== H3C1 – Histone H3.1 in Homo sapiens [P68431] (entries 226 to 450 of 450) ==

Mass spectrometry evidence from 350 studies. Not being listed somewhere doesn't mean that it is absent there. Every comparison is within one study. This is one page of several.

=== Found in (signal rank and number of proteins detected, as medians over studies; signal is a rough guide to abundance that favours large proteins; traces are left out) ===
  AMO-1 cells [#1400 of 5300 (1 study)]
  BE(2)-C cells [#1100 of 3500 (1 study)]
  NB4 cells [#1400 of 4900 (2 studies, 500 to 2300)]
  bladder cancer cell lines [#1400 of 4900 (1 study)]
  internal thoracic artery endothelial cells [#1200 of 3000 (1 study)]
  urothelial tumoroids [#1400 of 3800 (1 study)]
  pancreatic cancer cell lines [#1400 of 3500 (1 study)]
  T47D cells [#1500 of 4000 (2 studies, 33 to 3000)]
  RT-112 cells [#1200 of 2600 (1 study)]
  coronary artery endothelial cells [#1300 of 3100 (1 study)]
  blood platelets [#1100 of 1900 (1 study)]
  skeletal muscle myotubes [#1400 of 3300 (1 study)]
  tumor pericytes [#1800 of 5600 (1 study)]
  OCI-AML2 cells [#1900 of 5200 (2 studies, 810 to 2900)]
  urothelial tumor cells [#1600 of 3700 (1 study)]
  adipocytes [#1500 of 3000 (1 study)]
  OKF6/TERT1 cells [#1700 of 4100 (1 study)]
  OV81.2 cells [#2400 of 7200 (1 study)]
  Calu-3 cells [#2600 of 7400 (1 study)]
  SCC-25 cells [#1800 of 3300 (1 study)]
  OCI cells [#1600 of 2600 (1 study)]
  HepaRG cells [#1500 of 2200 (1 study)]
  Caco-2 cells [#2800 of 7400 (1 study)]
  SK-BR-3 cells [#2500 of 5600 (1 study)]
  RPE1 cells [#1900 of 3000 (2 studies, 33 to 3800)]
  MDA-MB-231-LM2 cells [#2600 of 5600 (1 study)]
  Caco-2 cells (Homo sapiens with Severe acute respiratory syndrome coronavirus 2) [#3000 of 7400 (1 study)]
  SeAx cells [#2100 of 3500 (1 study)]
  CD4+CCR6+ T cells [#2600 of 5000 (1 study)]
  iPSC-derived neural cells [#3400 of 8300 (1 study)]
  293T cells [#3300 of 7600 (1 study)]
  Huh7 cells (Homo sapiens with Severe acute respiratory syndrome coronavirus 2) [#3400 of 7600 (1 study)]
  293T cells (Homo sapiens with Severe acute respiratory syndrome coronavirus 2) [#3700 of 7600 (1 study)]
  aortic smooth muscle cells [#3400 of 5300 (1 study)]
  iPSC-derived neuronal cells [#4300 of 7600 (1 study)]
  KM12 cells [#4100 of 6700 (1 study)]
  cervical squamous cell carcinoma cells [#4100 of 6300 (1 study)]
  ovarian clear cell carcinoma cells [#4000 of 6100 (1 study)]
  LM2 cells [#4600 of 7400 (1 study)]
  1BR3-hTERT cells [#4800 of 7400 (1 study)]

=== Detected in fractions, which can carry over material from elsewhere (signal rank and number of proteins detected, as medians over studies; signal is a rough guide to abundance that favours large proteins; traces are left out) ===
  coronary artery endothelial cells, nucleus [#2 of 1200 (1 study)]
  HEK293F cells, nucleus [#5 of 5100 (1 study)]
  LAPC-4 cells, extracellular vesicles [#7 of 5600 (1 study)]
  naive pluripotent stem cells, chromatin [#8 of 5600 (1 study)]
  fetal cortex cerebroids, cellular CHAPS-soluble fraction [#7 of 2700 (1 study)]
  U-87 MG cells, extracellular vesicles [#2 of 210 (1 study)]
  fetal cortex cerebroids, soluble ECM fraction [#8 of 2800 (1 study)]
  RPE-1 cells, cell-derived extracellular matrix [#6 of 1200 (1 study)]
  PNT2 cells, membranes [#10 of 3000 (1 study)]
  kidney tubulointerstitium, extracellular matrix-enriched fraction [#8 of 1500 (1 study)]
  vascular smooth muscle cells, extracellular vesicles [#14 of 3900 (1 study)]
  KG-1a cells, SMA-resistant membranes [#12 of 2700 (1 study)]
  HCT116 cells, extracellular vesicles [#6 of 630 (1 study)]
  NCCIT cells, membranes [#16 of 3400 (1 study)]
  LNCaP cells, extracellular vesicles [#19 of 3800 (1 study)]
  glomerulus, extracellular matrix-enriched fraction [#14 of 1100 (1 study)]
  fetal cortex cerebroids, insoluble extracellular matrix fraction [#27 of 2500 (1 study)]
  endothelial cells, extracellular vesicles [#19 of 1100 (1 study)]
  SK-BR-3 cells, membranes [#29 of 2500 (1 study)]
  PC-3 cells, extracellular vesicles [#51 of 3600 (1 study)]
  HL-60 cells, SMA-resistant membranes [#34 of 1400 (1 study)]
  HEK293T cells, polyG inclusions [#22 of 520 (1 study)]
  Jurkat cells, SMA-resistant membranes [#40 of 1500 (1 study)]
  bronchial epithelial cells, mucus [#66 of 4000 (1 study)]
  tumoroids, culture medium [#30 of 760 (1 study)]
  fibroblasts, nucleus (Homo sapiens with Murine respirovirus) [#89 of 6600 (1 study)]
  fibroblasts, nucleus [#98 of 6600 (1 study)]
  HEK293T cells, lysosomes [#62 of 2600 (1 study)]
  MRC-5 cells, extracellular vesicles [#36 of 830 (1 study)]
  Caco-2 cells, membranes [#68 of 2600 (1 study)]
  CD4+ T cells, cell surface [#29 of 420 (1 study)]
  umbilical cord mesenchymal stem cells, extracellular vesicles [#18 of 120 (1 study)]
  nasal epithelial cells, mucus [#100 of 4000 (1 study)]
  HCT116 cells, mitochondria [#82 of 1900 (2 studies, 50 to 120)]
  NALM-6 cells, SMA-resistant membranes [#47 of 580 (1 study)]
  pancreatic cancer cell lines, nucleus [#100 of 2800 (1 study)]
  HEp3 xenograft tumor, extracellular matrix (Homo sapiens with Mus musculus) [#27 of 180 (1 study)]
  saliva, extracellular vesicles [#51 of 660 (1 study)]
  K562 cells, SMA-resistant membranes [#55 of 710 (1 study)]
  neutrophils, neutrophil extracellular traps [#42 of 400 (2 studies, 36 to 48)]
  endometrial tumor, extracellular vesicles [#66 of 900 (1 study)]
  placenta, extracellular matrix [#74 of 1100 (1 study)]
  ovary, extracellular matrix-enriched fraction [#36 of 220 (1 study)]
  breast, extracellular matrix [#59 of 540 (1 study)]
  musculoskeletal amyloidoma, Congo red-positive regions [#44 of 260 (1 study)]
  T-47D cells, extracellular vesicles [#85 of 690 (1 study)]
  HPDE6-C7 cells, cell-derived extracellular matrix [#78 of 570 (1 study)]
  iPSC-derived astrocytes, extracellular vesicles [#220 of 3600 (1 study)]
  iPSC-derived astrocytes, extracellular vesicles (Homo sapiens with JC polyomavirus) [#220 of 3600 (1 study)]
  HL-60 cells, nucleus [#140 of 1300 (1 study)]
  HBEC34-KT cells, culture medium [#290 of 5000 (1 study)]
  CD14+ monocytes, cell surface [#96 of 500 (1 study)]
  Jurkat cells, extracellular vesicles [#280 of 3600 (1 study)]
  B cells, cell surface [#98 of 380 (1 study)]
  HEK293F cells, cytoplasm [#400 of 5700 (1 study)]
  LS1034 cells, culture medium [#400 of 5700 (1 study)]
  vascular smooth muscle cells, extracellular matrix [#120 of 480 (1 study)]
  1411H cells, culture medium [#180 of 990 (1 study)]
  monocyte-derived macrophages, cell surface [#190 of 890 (1 study)]
  DiFi cells, extracellular nanoparticles [#230 of 1300 (1 study)]
  primary NK cells, extracellular vesicles [#270 of 1700 (1 study)]
  Kelly cells, culture medium [#170 of 690 (1 study)]
  786-O cells, extracellular vesicles [#170 of 690 (1 study)]
  skin, cellular extract [#260 of 1500 (1 study)]
  skin, soluble ECM extract [#180 of 700 (1 study)]
  Ewing sarcoma xenograft tumors, plasma membrane (Homo sapiens with Mus musculus) [#290 of 1800 (1 study)]
  bronchoalveolar lavage fluid, depleted of abundant proteins [#290 of 1700 (1 study)]
  HCT116 cells, membranes [#450 of 3800 (1 study)]
  MDS-L cells, nucleus [#430 of 2400 (1 study)]
  adipocytes, culture medium [#410 of 1600 (1 study)]
  lung, extracellular vesicles [#480 of 1800 (1 study)]
  fibroblasts, organelles [#950 of 6700 (1 study)]
  skin, amyloid fibril extract [#530 of 1900 (1 study)]
  fibroblasts, organelles (Homo sapiens with Murine respirovirus) [#1500 of 6700 (1 study)]

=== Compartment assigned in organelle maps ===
  nucleoplasm [HEK293 cells]
  nucleus [HCT116 cells]

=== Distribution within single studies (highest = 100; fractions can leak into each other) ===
  stratum corneum 100, epidermis 70, dermis 28, subcutis 10
  RS4;11 cells 100, EOL-1 cells 89, ME-1 cells 66, HL-60 cells 65, down to SET-2 cells 1
  PNT2 cells membranes 100, SK-BR-3 cells membranes 58, Caco-2 cells membranes 35
  NBL-S cells 100, SH-SY5Y cells 62, NLF cells 19
  gastric tumor tissue immune cells 100, gastric tumor stroma 34, gastric tumor tissue 14
  fractions of neural stem cells: nucleus 100, whole 27, cytosol 8

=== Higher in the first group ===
  angular gyrus of human brain, sarkosyl-insoluble fraction; Alzheimer's disease vs age-matched controls: 1.8x (n=44)
  culture medium of human articular cartilage explants; inflammatory cytokines (TNF-alpha, IL-6, sIL-6R) vs untreated: 7.7x (n=3, technical repeats)
  culture medium of human articular cartilage explants; cytokines plus injury vs untreated: 7x (n=3, technical repeats)
  high-abundance-protein-depleted serum from adult humans; COVID-19 patients vs healthy controls: 1.6x (n=7)
  chondrocytes freshly isolated from knee cartilage of people with osteoarthritis; high-grade (degraded) vs low-grade (intact) cartilage from the same patients: 1.4x (n=68)
  cerebrospinal fluid from human patients; subarachnoid hemorrhage vs control: 2.1x (n=4)
  FACS-sorted erythroid cells from in vitro differentiation of human CD34+ hematopoietic stem and progenitor cells; polychromatophilic stage vs late basophilic stage: 1.7x (n=4)
  FACS-sorted erythroid cells from in vitro differentiation of human CD34+ hematopoietic stem and progenitor cells; orthochromatic stage vs polychromatophilic stage: 1.6x (n=4)
  microdissected parenchymal regions of pancreas from pancreatic ductal adenocarcinoma patients; neoplastic parenchyma vs histologically healthy acinar parenchyma: 1.7x (n=9)
  human HCCLM3 hepatocellular carcinoma cells; TGFB1 (10 ng/mL, 48 h) vs untreated: 1.6x (n=3)
  day-12 induced neurons derived from human H9 embryonic stem cells; FAM134A/C double knockout vs wild type: 1.4x (n=3)
  day-12 induced neurons derived from human H9 embryonic stem cells; FAM134A/B/C triple knockout vs wild type: 1.4x (n=3)
  day-12 induced neurons derived from human H9 embryonic stem cells; FAM134A/B/C and TEX264 quadruple knockout vs wild type: 1.3x (n=3)
  day-12 induced neurons derived from human H9 embryonic stem cells; FAM134A/B/C, TEX264 and CCPG1 quintuple knockout vs wild type: 1.5x (n=3)
  human iPSC-derived NGN2-induced glial-free excitatory neurons (igNeurons) differentiated from iPSCs; 9 days of differentiation vs undifferentiated iPSCs: quantified only in Day 9 (n=3)
  human NGN3-inducible iPSC-derived neurons (NGN3m line) differentiated in culture; day 1 vs day 0 of doxycycline-induced NGN3 differentiation: quantified only in Day 1 (n=3)
  human NGN3-inducible iPSC-derived neurons (NGN3m line) differentiated in culture; day 3 vs day 0 of doxycycline-induced NGN3 differentiation: quantified only in Day 3 (n=3)
  human Ff-I01 iPSCs differentiated into hepatocyte-like cells in 2D culture; day 7 of differentiation vs day 0 iPSCs: 1.9x (n=3)
  human Ff-I01 iPSCs differentiated into hepatocyte-like cells in 2D culture; day 9 of differentiation vs day 0 iPSCs: 2x (n=3)
  human Ff-I01 iPSCs differentiated into hepatocyte-like cells in 2D culture; day 11 of differentiation vs day 0 iPSCs: 2.5x (n=3)
  human Ff-I01 iPSCs differentiated into hepatocyte-like cells in 2D culture; day 13 of differentiation vs day 0 iPSCs: 1.4x (n=3)
  early-stage non-small cell lung cancer tumours; large cell neuroendocrine carcinoma vs adenocarcinoma: 1.4x (n=10)
  human LX2 hepatic stellate cells; A-83-01 vs no inhibitor, both with TGFb: 1.7x (n=3)
  iPSC-derived neural stem cells from human donors; 3D neurosphere culture vs 2D monolayer culture: 1.5x (n=5)
  sonicate fluid from arthroplasty components removed at revision surgery from people; periprosthetic joint infection vs non-infectious arthroplasty failure: 1.6x (n=24)
  human SW620 colorectal adenocarcinoma cells vs human SW480 colorectal adenocarcinoma cells; SW620 vs SW480 cells: 1.3x (n=3)
  PMA-differentiated human THP-1 macrophages; MVA infection (12 h) vs mock-infected (12 h): 1.6x (n=2)
  PMA-differentiated human THP-1 macrophages; MVA infection with cytosine arabinoside (12 h) vs mock-infected (12 h): 1.5x (n=2)
  urothelial bladder cancer tissue from patients; stage T1 grade 2-3 vs stage Ta grade 1 tumours: 95x (n=6)
  urothelial bladder cancer tissue from patients; stage T2-T3 grade 3 vs stage Ta grade 1 tumours: 360x (n=6)

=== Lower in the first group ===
  primary B cells isolated from human peripheral blood and cultured; EBV infection (2 days) vs uninfected: 1.4x (n=3)
  primary B cells isolated from human peripheral blood and cultured; EBV infection (4 days) vs uninfected: 2.9x (n=3)
  primary B cells isolated from human peripheral blood and cultured; EBV infection (7 days) vs uninfected: 3.1x (n=3)
  primary B cells isolated from human peripheral blood and cultured; EBV infection (14 days) vs uninfected: 3.2x (n=3)
  primary B cells isolated from human peripheral blood and cultured; EBV infection (28 days) vs uninfected: 2.5x (n=3)
  human Calu-3 cells; SARS-CoV-2 infection (24 h) vs mock: 1.3x (n=3)
  human EW-1 Ewing sarcoma cells with doxycycline-inducible EWSR1-FLI1 shRNA; doxycycline-induced EWSR1-FLI1 knockdown vs untreated: 1.8x (n=3)
  human EW-7 Ewing sarcoma cells with doxycycline-inducible EWSR1-FLI1 shRNA; doxycycline-induced EWSR1-FLI1 knockdown vs untreated: 1.5x (n=3)
  patient-derived GNS166 glioma stem cells; 5 µM DDI199 (48 h) vs untreated: 7.6x (n=3)
  human HEK293T cells; chronic heat stress 39 °C for 4 days vs 37 °C, Hsp90α knockout: 1.8x (n=3)
  lysosomes purified from human HEK293T cells; LYSET knockout vs wild type: 2.5x (n=3)
  CD34-positive hematopoietic stem cells from mobilized peripheral blood of healthy donors, expanded in vitro; 14 days on 3D PDMS scaffolds vs day 0: 1.9x (n=4)
  human HT-29 colorectal adenocarcinoma cells; 25 µM mitragynine (24 h) vs DMSO vehicle: 3.6x (n=5)
  human HT-29 colorectal adenocarcinoma cells; 50 µM mitragynine (24 h) vs DMSO vehicle: 18x (n=5)
  human Huh7 hepatoma cells; 10 mM FAC with copper vs untreated: 2.3x (n=4)
  human Huh7 hepatoma cells; 10 mM FAC with copper vs 10 mM FAC alone: 1.8x (n=4)
  human iPSC-derived NGN2-induced glial-free excitatory neurons (igNeurons) differentiated from iPSCs; day 15 vs day 9 of differentiation: 2.3x (n=3)
  human jejunal enteroids derived from adult stem cells; apical-out suspension culture vs Matrigel culture, both in differentiation medium for 6 days: 5.6x (n=4)
  human MDA-MB-231 triple-negative breast cancer cells; TR-57 (150 nM, 48 h) vs DMSO vehicle: 1.6x (n=11)
  primary human myotubes differentiated in culture from skeletal muscle myoblasts in serum-free medium; IGF1 supplementation vs none, day 3 of differentiation: 2x (n=4)
  primary human myotubes differentiated in culture from skeletal muscle myoblasts in serum-free medium; IGF1 supplementation vs none, day 5 of differentiation: 1.7x (n=4)
  primary human myotubes differentiated in culture from skeletal muscle myoblasts in serum-free medium; IGF1 supplementation vs none, day 8 of differentiation: 1.8x (n=4)
  primary human myotubes differentiated in culture from skeletal muscle myoblasts in serum-free medium; IGF1 supplementation vs none, day 9 of differentiation: 1.5x (n=4)
  primary human myotubes differentiated in culture from skeletal muscle myoblasts in serum-free medium; day 10 vs day 1 of differentiation, with IGF1: 1.9x (n=4)
  human NB1 neuroblastoma cells; ALKAL2 with lorlatinib vs ALKAL2 alone, 24 h: 1.4x (n=2)
  human PaTu-8902 pancreatic cancer cells; 500 nM brequinar (7 days) vs DMSO: 1.7x (n=3)
  human PaTu-8902 pancreatic cancer cells; 5 uM brequinar (7 days) vs DMSO: 2.1x (n=3)
  human ReNcell neural stem cells differentiated into neurons; day 18 vs day 0 of neuronal induction, 3D culture: 1.3x (n=2)
  human RPE1 cells arrested in G1 with palbociclib; palbociclib 6 days vs 2 days: 2.3x (n=3)
  human RPE1 cells arrested in G1 with palbociclib; palbociclib alone (enlarged) vs palbociclib plus Torin1 for 6 days: 1.6x (n=3)
  human RPE1 cells arrested in G1 with palbociclib; enlarged cells vs contact-inhibited cells, both in palbociclib for 6 days: 1.4x (n=3)
  formalin-fixed paraffin-embedded testis biopsies from men with azoospermia; Sertoli cell only syndrome vs obstructive azoospermia with normal spermatogenesis: 8.6x (n=9)
  tissue-engineered human veins; reconditioning with whole blood vs decellularized: 1.4x (n=15)
  human WI-38 fibroblast cells; aging vs control: 5.7x

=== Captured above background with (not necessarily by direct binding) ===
  co-immunoprecipitations from human A549-ACE2 cells; anti-SND1 pull-down vs IgG, uninfected cells: 3.4x (n=2)
  anti-GFP pull-downs from human HCT116 cells; UTP4-GFP pull-down vs control: 6.2x (n=3)
  His6-tagged bait pull-downs on m-IMAC columns from human MCF-7 cell lysate; His6-Max pull-down vs His6-GFP control pull-down: 4x (n=3, technical repeats)
  streptavidin pull-downs of biotinylated proteins from human MRC-5/hTERT lung fibroblasts expressing TurboID fusions; IFNAR1-TurboID vs Lyn11-GFP-TurboID, no IFN-α2: 3.1x (n=2)
  streptavidin pull-downs of biotinylated proteins from human MRC-5/hTERT lung fibroblasts expressing TurboID fusions; IFNAR1-TurboID vs Lyn11-GFP-TurboID, both with IFN-α2 for 20 min: 7.5x (n=3)
  streptavidin pull-downs of biotinylated proteins from human MRC-5/hTERT lung fibroblasts expressing TurboID fusions; IFNAR1-TurboID vs Lyn11-GFP-TurboID, both with IFN-α2 for 60 min: 5.4x (n=3)
  streptavidin pull-downs of biotinylated proteins from human MRC-5/hTERT lung fibroblasts expressing TurboID fusions; IFNAR2-TurboID vs Lyn11-GFP-TurboID, both with IFN-α2 for 20 min: 2.5x (n=3)
  RIME chromatin immunoprecipitations from human NCI-H661 lung cancer cells; DPPA4 pull-down in wild-type vs DPPA2+4 double-knockout clones: 5.7x (n=4)
  anti-EdU/streptavidin pull-downs of repaired chromatin from hTert-immortalised human skin fibroblasts; UVC-irradiated EdU-labelled vs non-irradiated EdU-labelled: 6.2x (n=3)
  anti-EdU/streptavidin pull-downs of repaired chromatin from hTert-immortalised human skin fibroblasts; UVC-irradiated EdU-labelled vs UVC-irradiated unlabelled: 5.4x (n=3)
  anti-RPA70 immunoprecipitates from FACS-sorted G1-phase human U-2 OS FUCCI cells vs anti-IgG control immunoprecipitates from FACS-sorted G1-phase human U-2 OS FUCCI cells; RPA70 pull-down vs IgG control: 4.2x (n=4)

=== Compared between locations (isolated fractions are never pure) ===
  Homo sapiens; primary adipocytes vs stromal vascular fraction: 1.9x lower (n=7)
  Homo sapiens CD4+ T cells; nucleus vs cytosol, resting cells: 18x higher (n=3)
  laser-capture microdissected formalin-fixed lung tissue from humans; epithelium overlying fibroblastic foci vs IPF alveoli: 2.4x lower (n=11)
  laser-capture microdissected formalin-fixed lung tissue from humans; fibroblastic foci vs IPF alveoli: 1.8x lower (n=12)
  Homo sapiens; tumor cell regions vs cancer-associated fibroblast regions: 2.3x lower (n=3)
  Homo sapiens HEK293F cells; nuclear fraction vs cytoplasmic fraction: 55x higher (n=4)
  human HEK293T cells expressing cleavable epitope-tagged SEC61b; microsomes vs cell lysate: 2.6x lower (n=3)
  Homo sapiens; hepatic stellate cells vs hepatocytes: 44x higher (n=3)
  Homo sapiens; liver sinusoidal endothelial cells vs hepatocytes: 73x higher (n=3)
  human neural stem cells; nucleus vs whole cell input: 3.6x higher (n=4)
  human neural stem cells; nucleus vs cytosol: 8.3x higher (n=4)
  Homo sapiens; ductal organoids vs exocrine tissue: quantified only in Ductal organoids (n=2)
  Homo sapiens; SCC-25 cells vs HSC-6 cells: 2.5x lower (n=3)
  Homo sapiens; subacromial bursa vs supraspinatus tendon: 2.5x higher (n=7)
  human SW480 colorectal cancer cells; small extracellular vesicles vs cell lysate: 5.4x lower (n=3)
  human SW480 colorectal cancer cells; large extracellular vesicles vs cell lysate: 9.2x lower (n=3)
  human SW480 colorectal cancer cells; small membrane-bound remnants vs cell lysate: 4.2x higher (n=3)
  human SW620 colorectal cancer cells; small extracellular vesicles vs cell lysate: 28x lower (n=3)
  human SW620 colorectal cancer cells; large extracellular vesicles vs cell lysate: 37x lower (n=3)
  human SW620 colorectal cancer cells; small membrane-bound remnants vs cell lysate: 4.5x lower (n=3)
  Homo sapiens; whole adipose tissue vs stromal vascular fraction: 4.3x lower (n=7)

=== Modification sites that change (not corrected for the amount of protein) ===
  K116 ubiquitination (GlyGly-Lys) (P68431): human A549-ACE2 cells; SARS-CoV-2 infection (24 h) vs mock: quantified only in SARS-CoV-2 24 h (n=4)
  K28 acetylation (P68431): human HAP1 cells; MS-275 (3 µM, 24 h) vs untreated: 1.9x higher (n=3)
  S29 phosphorylation (P68431): human 59M ovarian cancer cells; carboplatin vs untreated, control siRNA: 2.7x lower (n=4)
  S29 phosphorylation (P68431): human 59M ovarian cancer cells; CT45 siRNA vs control siRNA, untreated: 2.4x lower (n=4)
  S29 phosphorylation (P68431): human 59M ovarian cancer cells; CT45 siRNA vs control siRNA, carboplatin: 1.9x lower (n=4)
  T46 phosphorylation (P68431): human cardiac myocytes (HCM) in culture; 10% serum (10 min) vs untreated: 38x higher (n=4)
  T81 phosphorylation (P68431): human MM.1S multiple myeloma cells; z-VAD-FMK added to carfilzomib vs carfilzomib alone: 1.8x lower (n=3)